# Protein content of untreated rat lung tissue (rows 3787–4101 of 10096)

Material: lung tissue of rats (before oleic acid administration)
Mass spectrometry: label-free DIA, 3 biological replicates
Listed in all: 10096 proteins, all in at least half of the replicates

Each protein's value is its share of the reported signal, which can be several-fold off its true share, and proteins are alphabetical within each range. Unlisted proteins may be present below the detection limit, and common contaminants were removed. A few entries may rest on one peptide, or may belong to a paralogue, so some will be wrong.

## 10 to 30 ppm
gene	name
6430548M08Rikl	Similar to RIKEN cDNA 6430548M08
AABR07034730.2	Ig-like domain-containing protein
Aamp	Angio-associated, migratory cell protein
Abcd1	ATP-binding cassette sub-family D member 1
Acoxl	Acyl-coenzyme A oxidase
Acsl4	Long-chain-fatty-acid--CoA ligase 4
Acsm5	Acyl-coenzyme A synthetase ACSM5, mitochondrial
Adarb1	Double-stranded RNA-specific editase 1
Afap1	Actin filament-associated protein 1
Ago1	Argonaute RISC component 1
Agps	Alkyldihydroxyacetonephosphate synthase, peroxisomal
Ahr	Aryl hydrocarbon receptor
Aif1	Allograft inflammatory factor 1
Akr1c13	Aldo-keto reductase family 1, member C13
Akt1s1	AKT1 substrate 1
Aldh3a1	Aldehyde dehydrogenase, dimeric NADP-preferring
Alg10b	Dol-P-Glc:Glc(2)Man(9)GlcNAc(2)-PP-Dol alpha-1,2-glucosyltransferase
Alox12	Polyunsaturated fatty acid lipoxygenase ALOX12
Ankmy2	Ankyrin repeat and MYND domain containing 2
Arhgef11	Rho guanine nucleotide exchange factor 11
Arih1	RBR-type E3 ubiquitin transferase
Atf1	Activating transcription factor 1
Atp9a	Phospholipid-transporting ATPase
Atxn2	Ataxin 2
Bcl2l1	Bcl-2-like protein 1
Bloc1s3	Biogenesis of lysosome-related organelles complex 1 subunit 3
Bola1	BolA family member 1
C19h1orf198	Similar to human chromosome 1 open reading frame 198
Cant1	Soluble calcium-activated nucleotidase 1
Card19	Caspase recruitment domain family, member 19
Cars2	cysteine--tRNA ligase
Cblb	E3 ubiquitin-protein ligase CBL-B
Cbr4	3-oxoacyl-[acyl-carrier-protein] reductase
Cc2d1a	Coiled-coil and C2 domain-containing protein 1A
Ccdc90b	Coiled-coil domain-containing protein 90B, mitochondrial
Ccnk	Cyclin K
Cdc73	Parafibromin
Cdk11b	Cyclin-dependent kinase 11B
Cdk14	Cyclin-dependent kinase 14
Cdk4	Cyclin-dependent kinase 4
Cdr2l	Cerebellar degeneration-related protein 2-like
Ces2b	Carboxylic ester hydrolase
Cherp	Calcium homeostasis endoplasmic reticulum protein
Chkb	Choline/ethanolamine kinase
Chn1	N-chimaerin
Chsy1	Hexosyltransferase
Ciapin1	Anamorsin
Clns1a	Methylosome subunit pICln
Cnot7	CCR4-NOT transcription complex subunit 7
Coa6	Cytochrome c oxidase assembly factor 6
Cog4	Conserved oligomeric Golgi complex subunit 4
Cog6	Conserved oligomeric Golgi complex subunit 6
Col4a4	Collagen type IV alpha 4 chain
Copz2	Coatomer subunit zeta
Coq3	Ubiquinone biosynthesis O-methyltransferase, mitochondrial
Creld1	Protein disulfide isomerase Creld1
Crybg3	Crystallin beta-gamma domain containing 3
Cstf3	Cleavage stimulation factor subunit 3
Ctf1	Cardiotrophin-1
Ctr9	CTR9 homolog, Paf1/RNA polymerase II complex component
Cul4a	Cullin 4A
Czib	CXXC motif containing zinc binding protein
Dach1	Dachshund family transcription factor 1
Dbn1	Drebrin
Ddx28	RNA helicase
Dhrs7b	Dehydrogenase/reductase SDR family member 7B
Dhrsx	Dehydrogenase/reductase X-linked
Dhx16	RNA helicase
Dip2c	Disco-interacting protein 2 homolog C
Dipk2a	Divergent protein kinase domain 2A
Dkk3	Dickkopf WNT signaling pathway inhibitor 3
Dnajb2	DnaJ heat shock protein family (Hsp40) member B2
Dnase2	Deoxyribonuclease-2-alpha
Dock2	Dedicator of cytokinesis 2
Dock5	Dedicator of cytokinesis 5
Dop1b	DOP1 leucine zipper like protein B
Dst	Dystonin
Dus3l	tRNA-dihydrouridine(47) synthase [NAD(P)(+)]-like
Dusp14	Dual specificity phosphatase 14
Ebpl	EBP like
Edc3	Enhancer of mRNA-decapping protein 3
Eef2k	Eukaryotic elongation factor 2 kinase
Eefsec	Eefsec protein
Efemp2	EGF containing fibulin extracellular matrix protein 2
Ehbp1l1	EH domain binding protein 1-like 1
Eif2b5	Translation initiation factor eIF2B subunit epsilon
Eif4ebp1	Eukaryotic translation initiation factor 4E-binding protein 1
Elf2	E74 like ETS transcription factor 2
Ell	Elongation factor for RNA polymerase II
Elmod2	ELMO domain containing 2
Eml3	Beta-1,3-glucuronyltransferase 3
ENSRNOG00000070269	Proteasome subunit beta type-3
Ephb4	receptor protein-tyrosine kinase
Ephx2	Bifunctional epoxide hydrolase 2
Exosc3	Ribosomal RNA-processing protein 40
F10	Coagulation factor X
F13b	Coagulation factor XIII B chain
F5	Coagulation factor V
F8	Coagulation factor VIII
Fahd1	Oxaloacetate tautomerase FAHD1, mitochondrial
Fbp2	Fructose-1,6-bisphosphatase isozyme 2
Fbxl20	F-box/LRR-repeat protein 20
Fggy	FGGY carbohydrate kinase domain containing
Fmnl2	Formin-like 2
Fndc3a	Fibronectin type III domain containing 3a
Fto	Alpha-ketoglutarate-dependent dioxygenase FTO
Fyco1	FYVE and coiled-coil domain autophagy adaptor 1
G4	Uncharacterized protein C6orf47 homolog
Galnt1	Polypeptide N-acetylgalactosaminyltransferase 1
Gas7	Growth arrest-specific protein 7
Gatad2b	GATA zinc finger domain containing 2B
Gfm1	Elongation factor G, mitochondrial
Gfra2	GDNF family receptor alpha-2
Ggh	Gamma-glutamyl hydrolase
Glod5	Glyoxalase domain-containing protein 5
Gnpnat1	Glucosamine 6-phosphate N-acetyltransferase
Golga4	Golgin subfamily A member 4
Gorasp1	Golgi reassembly-stacking protein 1
Hdac2	Histone deacetylase 2
Herc6	HECT and RLD domain containing E3 ubiquitin protein ligase family member 6
Hmox1	Heme oxygenase 1
Homer1	Homer protein homolog 1
Hpgds	Hematopoietic prostaglandin D synthase
Ica1	Islet cell autoantigen 1
Ifit1bl	Interferon-induced protein with tetratricopeptide repeats 1B-like
Ifit2	Interferon-induced protein with tetratricopeptide repeats 2
Ift172	Intraflagellar transport protein 172 homolog
Ift22	Intraflagellar transport protein 22 homolog
Igfals	Insulin-like growth factor-binding protein complex acid labile subunit
Igfbp5	Insulin-like growth factor-binding protein 5
Impact	Protein IMPACT
Impdh1	Inosine-5'-monophosphate dehydrogenase 1
Ints3	Integrator complex subunit 3
Ints9	Integrator complex subunit 9
Irs1	Insulin receptor substrate 1
Itpkb	Inositol-trisphosphate 3-kinase B
Jchain	Joining chain of multimeric IgA and IgM
Kif1b	Kinesin-like protein KIF1B
Kif1c	Kinesin-like protein KIF1C
Klc2	Kinesin light chain
Litaf	Lipopolysaccharide-induced tumor necrosis factor-alpha factor homolog
Luc7l	LUC7-like
Magt1	Dolichyl-diphosphooligosaccharide--protein glycosyltransferase subunit MAGT1
Man1a1	alpha-1,2-Mannosidase
Mapk14	Mitogen-activated protein kinase 14
Mbd2	Methyl-CpG binding domain protein 2
Mcpt8	Mast cell protease 8
Meis1	Meis homeobox 1
Mia2	MIA SH3 domain ER export factor 2
Mib2	E3 ubiquitin-protein ligase MIB2
Misp3	MISP family member 3
Mix23	Protein MIX23
Mlst8	Target of rapamycin complex subunit LST8
Mlxip	MLX interacting protein
Mocs1	Molybdenum cofactor synthesis 1
Morf4l1	Mortality factor 4-like protein 1
Mrpl27	Mitochondrial ribosomal protein L27
Mrpl37	Large ribosomal subunit protein mL37
Mrpl47	Large ribosomal subunit protein uL29m
Mrps34	Mitochondrial ribosomal protein S34
Msh2	DNA mismatch repair protein Msh2
Mtmr12	Myotubularin-related protein 12
Myoz2	Myozenin 2
Naa50	N-alpha-acetyltransferase 50
Nbas	NBAS subunit of NRZ tethering complex
Ncbp3	Nuclear cap-binding protein subunit 3
Ncf4	Neutrophil cytosolic factor 4
Nckap1l	NCK associated protein 1 like
Nelfa	Negative elongation factor complex member A
Nelfcd	Negative elongation factor complex member C/D
Nemf	Nuclear export mediator factor
Neo1	Neogenin
Nme7	Nucleoside diphosphate kinase homolog 7
Nmnat1	Nicotinamide-nucleotide adenylyltransferase
Nolc1	Nucleolar and coiled-body phosphoprotein 1
Npat	Nuclear protein, co-activator of histone transcription
Nt5dc2	5'-nucleotidase domain-containing protein 2
Nudcd1	NudC domain-containing protein 1
Nudt16l1	Nudix hydrolase 16 like 1
Nudt8	Nudix hydrolase 8
Nup160	Nucleoporin 160
Odr4	Protein odr-4 homolog
Otulinl	Inactive ubiquitin thioesterase OTULINL
Pacs2	Phosphofurin acidic cluster sorting protein 2
Pam16	Presequence translocase associated motor 16
Papss2	3'-phosphoadenosine 5'-phosphosulfate synthase 2
Pawr	PRKC apoptosis WT1 regulator protein
Pcif1	Phosphorylated CTD interacting factor 1
Pdk2	[Pyruvate dehydrogenase (acetyl-transferring)] kinase isozyme 2, mitochondrial
Pdzd2	PDZ domain-containing protein 2
Pgpep1	Pyroglutamyl-peptidase 1
Phrf1	PHD and RING finger domain-containing protein 1
Pi4kb	Phosphatidylinositol 4-kinase beta
Pik3c2a	Phosphatidylinositol-4-phosphate 3-kinase, catalytic subunit type 2 alpha
Pik3c3	Phosphatidylinositol 3-kinase catalytic subunit type 3
Pip4k2a	Phosphatidylinositol 5-phosphate 4-kinase type-2 alpha
Pip4k2b	Phosphatidylinositol 5-phosphate 4-kinase type-2 beta
Pip4p2	Type 2 phosphatidylinositol 4,5-bisphosphate 4-phosphatase
Pla2g15	Lysosomal phospholipase A and acyltransferase
Plekhh2	Pleckstrin homology, MyTH4 and FERM domain containing H2
Pmm1	Phosphomannomutase
Pmpcb	Mitochondrial-processing peptidase subunit beta
Polr2i	DNA-directed RNA polymerase subunit
Ppil4	Peptidyl-prolyl cis-trans isomerase
Ppox	Amine oxidase
Ppp1r10	Serine/threonine-protein phosphatase 1 regulatory subunit 10
Ppp4r3a	SMEK homolog 1
Ppwd1	Peptidylprolyl isomerase domain and WD repeat containing 1
Prickle2	Prickle planar cell polarity protein 2
Prph	Peripherin
Prrc2a	Protein PRRC2A
Psme4	Proteasome activator subunit 4
Pten	Phosphatidylinositol 3,4,5-trisphosphate 3-phosphatase and dual-specificity protein phosphatase PTEN
Ptgr3	Prostaglandin reductase 3
Ptrhd1	peptidyl-tRNA hydrolase
Pura	Transcriptional activator protein Pur-alpha
Rab11fip1	Rab11 family-interacting protein 1
Rab25	Ras-related protein Rab-25
Rab3gap2	Rab3 GTPase-activating protein non-catalytic subunit
Rab6b	RAB6B, member RAS oncogene family
Rabggtb	Geranylgeranyl transferase type-2 subunit beta
Rap2c	Ras-related protein Rap-2
Rbm26	RNA binding motif protein 26
Rcbtb2	RCC1 and BTB domain-containing protein 2
Reep3	Receptor expression-enhancing protein
Reps1	RALBP1 associated Eps domain containing 1
Ripor1	Rho family-interacting cell polarization regulator 1
Rnasel	Ribonuclease L
Rprd1a	Regulation of nuclear pre-mRNA domain-containing protein
Rps6ka5	Ribosomal protein S6 kinase
Rraga	Ras-related GTP-binding protein A
RragB	Ras-related GTP-binding protein B
Rsph4a	Radial spoke head component 4A
Rtn2	Reticulon-2
Samd4b	Sterile alpha motif domain containing 4B
Sarnp	SAP domain-containing ribonucleoprotein
Sbf1	SET binding factor 1
Scin	Scinderin
Serpinb2	Plasminogen activator inhibitor 2 type A
Setd7	Histone-lysine N-methyltransferase SETD7
Sf3a2	Splicing factor 3A subunit 2
Sfmbt1	Scm-like with four MBT domains protein 1
Sgsh	N-sulfoglucosamine sulfohydrolase
Sh2d4a	SH2 domain-containing protein 4A
Sh2d6	SH2 domain containing 6
Sh3bp1	SH3 domain-binding protein 1
Sh3tc1	SH3 domain and tetratricopeptide repeats 1
Shroom4	Shroom family member 4
Siae	Sialate O-acetylesterase
Sin3a	SIN3 transcription regulator family member A
Slc12a6	Solute carrier family 12, member 6
Slc15a4	Solute carrier family 15 member 4
Slc30a1	Proton-coupled zinc antiporter SLC30A1
Smarca2	SWI/SNF related, matrix associated, actin dependent regulator of chromatin, subfamily a, member 2
Smpdl3a	Cyclic GMP-AMP phosphodiesterase SMPDL3A
Sowahc	Sosondowah ankyrin repeat domain family member C
Sparcl1	SPARC-like protein 1
Spart	Spartin
Spg7	Mitochondrial inner membrane m-AAA protease component paraplegin
Srp54	Signal recognition particle subunit SRP54
Ssh3	Protein phosphatase Slingshot homolog 3
Stim2	Stromal interaction molecule 2
Strn3	Striatin-3
Stx18	Syntaxin-18
Tapt1	Transmembrane anterior posterior transformation 1
Tbc1d4	TBC1 domain family, member 4
Tbc1d5	TBC1 domain family, member 5
Tbck	TBC1 domain containing kinase
Tbk1	TANK-binding kinase 1
Tep1	Telomerase protein component 1
Tfrc	Transferrin receptor protein 1
Tigar	Fructose-2,6-bisphosphatase TIGAR
Timm21	Mitochondrial import inner membrane translocase subunit Tim21
Tlnrd1	Talin rod domain containing 1
Tm9sf1	Transmembrane 9 superfamily member 1
Tmem123	Porimin
Tmem230	Transmembrane protein 230
Tmem38b	Trimeric intracellular cation channel type B
Tmem41b	Transmembrane protein 41B
Tmem63a	Transmembrane protein 63a
Tnpo2	Transportin 2
Tor1a	Torsin-1A
Trappc13	Trafficking protein particle complex subunit 13
Trappc9	Trafficking protein particle complex subunit 9
Trnt1	tRNA nucleotidyl transferase 1
Trrap	Transformation/transcription domain-associated protein
Tspan1	Tetraspanin-1
Tspan4	Tetraspanin
Tspo	Translocator protein
Tssc4	U5 small nuclear ribonucleoprotein TSSC4
Tusc3	Tumor suppressor candidate 3
Tut7	RNA uridylyltransferase
Txlna	Taxilin alpha
Txnip	Thioredoxin-interacting protein
Ube2o	Ubiquitin-conjugating enzyme E2O
Ubtf	Nucleolar transcription factor 1
Ubxn6	UBX domain protein 6
Ugt1a7	UDP-glucuronosyltransferase 1A7
Unc13d	Protein unc-13 homolog D
Ushbp1	Harmonin-binding protein USHBP1
Usp19	Ubiquitin carboxyl-terminal hydrolase 19
Usp3	Ubiquitin carboxyl-terminal hydrolase
Vasn	Vasorin
Vill	Villin-like
Vps37c	VPS37C subunit of ESCRT-I
Wbp11	WW domain-binding protein 11
Wdfy3	WD repeat and FYVE domain containing 3
Xxylt1	Xyloside xylosyltransferase 1
Ylpm1	YLP motif-containing protein 1
Ythdc1	YTH domain-containing protein 1
Zc3h18	Zinc finger CCCH domain-containing protein 18
Zfp512	Zinc finger protein 512
Zhx2	Zinc fingers and homeoboxes protein 2
Zpr1	ZPR1 zinc finger
Zw10	Centromere/kinetochore protein zw10 homolog